## CLPTM1L, Lipid scramblase CLPTM1L in Homo sapiens [Q96KA5] (entries 1 to 218 of 656)

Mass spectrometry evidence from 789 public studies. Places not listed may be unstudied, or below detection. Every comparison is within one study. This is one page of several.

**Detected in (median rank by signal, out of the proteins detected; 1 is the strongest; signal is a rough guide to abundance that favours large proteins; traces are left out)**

  high-grade glioma; rank 360 of 4600 (1 study)
  OV231 cells; rank 570 of 7200 (1 study)
  PEO1 cells; rank 560 of 6300 (1 study)
  articular chondrocytes; rank 640 of 7200 (1 study)
  TT cells; rank 750 of 8100 (1 study)
  Flp-In T-REx 293 cells; rank 1100 of 8300 (1 study)
  OPM-2 cells; rank 1100 of 8100 (1 study)
  SCaBER cells; rank 950 of 5400 (1 study)
  AMO-1 cells; rank 980 of 5300 (1 study)
  OV81.2 cells; rank 1200 of 7200 (1 study)
  cultured adipocytes; rank 1100 of 6000 (1 study)
  bone marrow plasma cells; rank 1000 of 4900 (2 studies, 530 to 1500)
  MKN45 cells; rank 730 of 2400 (1 study)
  appendix; rank 700 of 2000 (1 study)
  Hs 578T cells; rank 1200 of 5800 (1 study)
  LP-1 cells; rank 1400 of 8100 (1 study)
  NCI-H929 cells; rank 1500 of 8500 (1 study)
  OVCAR-3 cells; rank 1600 of 8700 (2 studies, 570 to 2500)
  SU.86.86 cells; rank 1500 of 7900 (1 study)
  MM.1S cells; rank 1300 of 5600 (8 studies, middle half 530 to 2200)
  MDA-MB-415 cells; rank 1100 of 4000 (1 study)
  C-28/I2 cells; rank 1100 of 3800 (1 study)
  BT-20 cells; rank 1400 of 6000 (2 studies, 1200 to 1600)
  NCI-H1568 cells; rank 1500 of 7200 (1 study)
  HEK293A cells; rank 1200 of 4400 (1 study)
  bile duct; rank 1300 of 4600 (1 study)
  LX-2 cells; rank 1700 of 7300 (2 studies, 1400 to 2100)
  JJN-3 cells; rank 1900 of 8400 (1 study)
  iPSC-derived endothelial cells; rank 1700 of 6700 (1 study)
  2-cell embryo; rank 1600 of 6100 (1 study)
  LM3 cells; rank 1500 of 5300 (1 study)
  LUHMES cells; rank 1400 of 4700 (2 studies, 960 to 1900)
  ACH-3P cells; rank 1100 of 2600 (1 study)
  SCC-25 cells; rank 1200 of 3300 (1 study)
  KYSE-270 cells; rank 2000 of 8300 (1 study)
  cultured cancer cells; rank 2000 of 8300 (1 study)
  THP-1 cells (Homo sapiens with Semliki Forest virus); rank 1500 of 4900 (1 study)
  hESC-derived organoids; rank 1900 of 7200 (1 study)
  NCI-H660 cells; rank 2100 of 9500 (1 study)
  bladder cancer cell lines; rank 1500 of 4900 (1 study)
  QBI-293 cells; rank 1800 of 7000 (1 study)
  pancreatic β-like cell spheroids; rank 1100 of 2400 (1 study)
  N/TERT-1 keratinocytes; rank 1900 of 6900 (1 study)
  NB1 cells; rank 2100 of 8300 (2 studies, 1700 to 2400)
  H1944 cells; rank 1200 of 2700 (1 study)
  germinal vesicle oocytes; rank 1800 of 6000 (1 study)
  pancreatic cancer cells; rank 1800 of 6300 (3 studies, 1800 to 1900)
  hepatic stellate cells; rank 1800 of 6400 (1 study)
  THP-1 cells (Homo sapiens with Mycobacterium marinum); rank 1300 of 3100 (1 study)
  WPMY-1 cells; rank 1300 of 3100 (1 study)
  NCI-H2030 cells; rank 1700 of 5600 (2 studies, 1300 to 2200)
  Huh7 cells (Homo sapiens with Severe acute respiratory syndrome coronavirus 2); rank 2000 of 7600 (1 study)
  PNT1A cells; rank 1700 of 5300 (1 study)
  low-grade serous ovarian cancer cells; rank 1400 of 3400 (1 study)
  proximal tubular epithelial cells; rank 1900 of 6400 (1 study)
  HSC-6 cells; rank 1400 of 3200 (1 study)
  temporal artery; rank 1600 of 4200 (1 study)
  BJ fibroblasts; rank 1200 of 2500 (1 study)
  293T cells; rank 2100 of 7600 (1 study)
  HMC3 cells; rank 2200 of 8100 (2 studies, 1600 to 2700)
  HPAC cells; rank 1900 of 6100 (1 study)
  Huh7 cells (Homo sapiens with MERS coronavirus); rank 2000 of 6900 (1 study)
  RD cells; rank 2200 of 7700 (2 studies, 2100 to 2200)
  Calu-3 cells; rank 2100 of 7400 (2 studies, 1700 to 2600)
  stem cell-derived islets; rank 1700 of 4700 (1 study)
  HT-29 cells; rank 2100 of 7500 (5 studies, 590 to 3300)
  293T cells (Homo sapiens with Severe acute respiratory syndrome coronavirus 2); rank 2200 of 7600 (1 study)
  myospheres; rank 1200 of 2500 (1 study)
  CD4+ CAR-T cells; rank 1800 of 5100 (1 study)
  SNU-C5 cells (Homo sapiens with Escherichia coli); rank 2400 of 9100 (1 study)
  Huh7 cells; rank 2100 of 7400 (9 studies, middle half 1900 to 3600)
  NUGC-4 cells; rank 1200 of 2300 (1 study)
  COR-L24 cells; rank 2300 of 8500 (1 study)
  A549 cells (Homo sapiens with Human adenovirus C serotype 5); rank 1900 of 5600 (1 study)
  BT-474 cells; rank 2200 of 7700 (2 studies, 1700 to 2800)
  HCC1937 cells; rank 1600 of 4100 (1 study)
  DLD-1 cells; rank 2300 of 7800 (4 studies, 1700 to 2400)
  glioblastoma cells; rank 2100 of 6800 (4 studies, 1600 to 3400)
  A375R cells; rank 2000 of 5600 (1 study)
  GP2d cells; rank 2100 of 6200 (1 study)
  HUVEC-CS cells; rank 2000 of 5900 (1 study)
  oocytes; rank 1200 of 1900 (1 study)
  lung tumor; rank 2000 of 5700 (4 studies, 1600 to 2300)
  A549 cells (Homo sapiens with Simian adenovirus Y25 with Severe acute respiratory syndrome coronavirus 2); rank 2100 of 6400 (1 study)
  exocrine pancreas; rank 2000 of 5800 (2 studies, 1600 to 2500)
  T-REx-293 cells; rank 2200 of 7100 (2 studies, 2100 to 2400)
  SNU-C5 cells; rank 2400 of 8000 (1 study)
  iPSC-derived macrophages; rank 2300 of 7200 (2 studies, 1400 to 3200)
  Merkel cell carcinoma xenograft tumor (Homo sapiens with Mus musculus); rank 2800 of 11000 (1 study)
  KMS-34 cells; rank 1800 of 4700 (1 study)
  CaOV3 cells; rank 1900 of 5000 (1 study)
  BE(2)-C cells; rank 2400 of 7400 (1 study)
  UM-UC-3 cells; rank 2000 of 5200 (1 study)
  MO3.13 cells; rank 1500 of 3200 (1 study)
  HFF-1 cells; rank 2000 of 5400 (3 studies, 2000 to 2600)
  primary hepatocytes; rank 2000 of 5400 (2 studies, 1500 to 2500)
  NALM-6 cells; rank 2500 of 8100 (1 study)
  podocytes; rank 1400 of 2700 (2 studies, 1200 to 1600)
  skeletal muscle myotubes; rank 1600 of 3400 (2 studies)
  esophagus; rank 1200 of 1900 (1 study)
  HFE145 cells; rank 1300 of 2400 (1 study)
  SW620 cells; rank 2300 of 6700 (4 studies, 1100 to 3100)
  H4 neuroglioma cells; rank 1600 of 3500 (1 study)
  SH-SY5Y cells; rank 2400 of 7500 (11 studies, middle half 2200 to 4000)
  Hep3B2.1-7 cells; rank 2300 of 6600 (1 study)
  Huh7 cells (Homo sapiens with SARS coronavirus); rank 2200 of 6500 (1 study)
  umbilical vein endothelial cells; rank 2200 of 5900 (3 studies, 1900 to 3400)
  ABC-1 cells; rank 1600 of 3300 (1 study)
  soleus muscle; rank 2100 of 5800 (1 study)
  GAMG cells; rank 2400 of 7000 (2 studies, 1400 to 3300)
  glioblastoma stem cells; rank 1500 of 2900 (2 studies, 1100 to 1900)
  iPS cells; rank 2400 of 7100 (2 studies, 2100 to 2800)
  HMy2.C1R cells; rank 2500 of 7700 (1 study)
  JHOC-5 cells; rank 2400 of 6900 (2 studies, 2000 to 2700)
  HEK293 cells; rank 2300 of 6700 (36 studies, middle half 1700 to 2900)
  EGI-1 cells; rank 2200 of 5800 (1 study)
  SK-HEP-1 cells; rank 1700 of 3600 (1 study)
  medulloblastoma tumor; rank 2600 of 8300 (1 study)
  A673 cells; rank 2200 of 5900 (2 studies, 1600 to 2900)
  urothelial tumor cells; rank 1800 of 3700 (1 study)
  H4 cells; rank 2100 of 5100 (1 study)
  cardiac fibroblasts; rank 1800 of 3900 (1 study)
  iPSC-derived neurons; rank 2500 of 7500 (4 studies, 1400 to 3000)
  urothelial tumoroids; rank 1800 of 3800 (1 study)
  PANC-1 cells; rank 2500 of 7200 (4 studies, 2100 to 3700)
  SNU-423 cells; rank 2400 of 6600 (1 study)
  MCF-7 cells; rank 2400 of 6400 (20 studies, middle half 2100 to 2800)
  SW1463 cells; rank 2700 of 8600 (1 study)
  MNT-1 cells; rank 2200 of 5800 (2 studies, 2100 to 2400)
  granulosa cells; rank 2000 of 4600 (3 studies, 1900 to 2100)
  LM2 cells; rank 2600 of 7400 (1 study)
  MDA-MB-468 cells; rank 2300 of 6200 (4 studies, 2100 to 2700)
  MFM223 and MDA-MB-231 cells; rank 2500 of 6900 (1 study)
  HL-60 cells; rank 2300 of 5700 (3 studies, 2000 to 2300)
  hepatocytes; rank 2100 of 4800 (4 studies, 1600 to 2800)
  Expi293F cells; rank 1700 of 3400 (1 study)
  A549 cells (Homo sapiens with Severe acute respiratory syndrome coronavirus 2); rank 1800 of 3600 (3 studies, 1700 to 4400)
  1BR3-hTERT cells; rank 2600 of 7400 (1 study)
  PC-3 cells; rank 2400 of 6400 (9 studies, middle half 1900 to 3600)
  valve interstitial cells; rank 2600 of 7600 (1 study)
  thyroid gland; rank 1900 of 4000 (1 study)
  KURAMOCHI cells; rank 2200 of 5100 (1 study)
  HEK293 Flp-In cells; rank 2800 of 8400 (1 study)
  prostate cancer cells; rank 2800 of 8400 (2 studies, 2700 to 2900)
  skin fibroblasts; rank 2200 of 5100 (4 studies, 1600 to 5100)
  SK-MEL-147 cells; rank 2700 of 8000 (1 study)
  blood outgrowth endothelial cells; rank 2800 of 8300 (1 study)
  Jurkat cells; rank 2500 of 6700 (12 studies, middle half 1600 to 2800)
  Calu-3 cells (Homo sapiens with Severe acute respiratory syndrome coronavirus 2); rank 2600 of 7400 (4 studies, 1900 to 2700)
  mesenchymal stem cells; rank 1800 of 3300 (3 studies, 1700 to 3900)
  H441 cells; rank 2700 of 7700 (2 studies, 2600 to 2800)
  endothelial colony forming cells; rank 2800 of 8300 (1 study)
  prostate tumor orthograft (Homo sapiens with Mus musculus); rank 1600 of 2700 (1 study)
  melanoma cells; rank 2700 of 7400 (1 study)
  NCI-H1975 cells; rank 2800 of 7900 (1 study)
  T47D cells; rank 2400 of 5700 (4 studies, 1700 to 2800)
  neurons; rank 2400 of 5800 (1 study)
  metastatic tumor; rank 1400 of 2100 (1 study)
  neural stem cells; rank 2900 of 8400 (2 studies, 2200 to 3500)
  EBC-1 cells; rank 2600 of 7100 (1 study)
  osteoblasts; rank 2600 of 7100 (1 study)
  MIA PaCa-2 cells; rank 2400 of 6100 (9 studies, middle half 2300 to 2700)
  A549-ACE2 cells (Homo sapiens with Severe acute respiratory syndrome-related coronavirus); rank 2400 of 5700 (1 study)
  bronchial epithelial cells; rank 2300 of 5500 (1 study)
  bronchial epithelial cells (Homo sapiens with Severe acute respiratory syndrome coronavirus 2); rank 2300 of 5400 (1 study)
  occipital artery; rank 2000 of 4200 (1 study)
  RPMI-8226 cells; rank 2500 of 6200 (2 studies, 2200 to 2800)
  diffuse intrinsic pontine glioma cells; rank 1600 of 2600 (1 study)
  bronchial epithelial cells (Homo sapiens with Severe acute respiratory syndrome-related coronavirus); rank 2300 of 5400 (1 study)
  K562 cells; rank 2500 of 6200 (17 studies, middle half 2200 to 3100)
  cardiac organoids; rank 2600 of 6600 (1 study)
  fibroblasts (Homo sapiens with human cytomegalovirus); rank 2600 of 6600 (1 study)
  HSMM-C3 cells; rank 2000 of 4100 (1 study)
  HFF-1 cells (Homo sapiens with Monkeypox virus); rank 1800 of 3000 (1 study)
  gastric cancer cell lines; rank 2800 of 7500 (1 study)
  organotypic epidermis; rank 2600 of 6700 (1 study)
  Ramos cells; rank 2400 of 5500 (4 studies, 1600 to 2700)
  HEL cells; rank 2400 of 5500 (1 study)
  U2OS cells; rank 2500 of 5900 (16 studies, middle half 2200 to 2900)
  SW480 cells; rank 2800 of 7400 (6 studies, 2200 to 4500)
  OVSAHO cells; rank 2300 of 5000 (1 study)
  placenta barrier model; rank 2700 of 7000 (1 study)
  H226 cells; rank 1800 of 3100 (1 study)
  SeAx cells; rank 1900 of 3500 (1 study)
  DU145 cells; rank 2600 of 6200 (2 studies, 2400 to 2700)
  SF188 cells; rank 1700 of 2800 (1 study)
  HEK293T cells (Homo sapiens with Severe acute respiratory syndrome coronavirus 2); rank 2400 of 5200 (1 study)
  A549-ACE2 cells (Homo sapiens with Severe acute respiratory syndrome coronavirus 2); rank 2500 of 5700 (3 studies, 2400 to 3100)
  HEK293T cells; rank 2600 of 6300 (27 studies, middle half 2300 to 3000)
  NCH82 cells; rank 1700 of 2600 (1 study)
  liver endothelial cells; rank 3000 of 8400 (1 study)
  A549 cells; rank 2600 of 6500 (24 studies, middle half 2100 to 3400)
  NIH:OVCAR-3 cells; rank 2300 of 4900 (1 study)
  Tig120 fibroblasts; rank 1900 of 3500 (1 study)
  MCF7 and T47D cells; rank 2800 of 7400 (1 study)
  bone marrow mesenchymal stem cells; rank 2800 of 7100 (1 study)
  pancreatic stellate cells; rank 2100 of 4200 (1 study)
  double-positive cells; rank 2500 of 5800 (1 study)
  cervical squamous cell carcinoma cells; rank 2600 of 6300 (1 study)
  Caco-2 cells (Homo sapiens with Severe acute respiratory syndrome coronavirus 2); rank 2400 of 5200 (3 studies, 2200 to 2600)
  foreskin fibroblasts; rank 2300 of 4900 (2 studies, 1100 to 3600)
  colorectal cancer organoids; rank 2600 of 6300 (2 studies, 1800 to 3500)
  dermal fibroblasts; rank 2500 of 5800 (6 studies, 1400 to 3000)
  bone marrow mesenchymal stromal cells; rank 2300 of 4800 (2 studies, 1800 to 2800)
  lung adenocarcinoma cells; rank 2800 of 7100 (2 studies, 2700 to 2900)
  A549 cells (Homo sapiens with Influenza A virus); rank 3100 of 8600 (3 studies, 2200 to 4700)
  HPNE cells; rank 2300 of 4900 (1 study)
  HT-1080 cells; rank 2400 of 5000 (5 studies, 1700 to 3100)
  HUVEC; rank 2900 of 7500 (4 studies, 2200 to 3800)
  medulloblastoma; rank 2900 of 7700 (2 studies, 2600 to 3300)
  CuFi-5 cells; rank 2000 of 3700 (1 study)
  A-498 cells; rank 2500 of 5300 (2 studies, 2300 to 2600)
  SCC61 cells; rank 1900 of 3300 (1 study)
  CD4+ T cells; rank 3000 of 7700 (2 studies, 1600 to 4300)
  induced pluripotent stem cells; rank 3000 of 7800 (13 studies, middle half 2300 to 3700)
  iPSC-derived astrocytes; rank 2800 of 6900 (3 studies, 2700 to 3600)
  MEL202 R625G-DEG cells; rank 3000 of 7900 (1 study)
  RCC4 cells; rank 2700 of 6300 (1 study)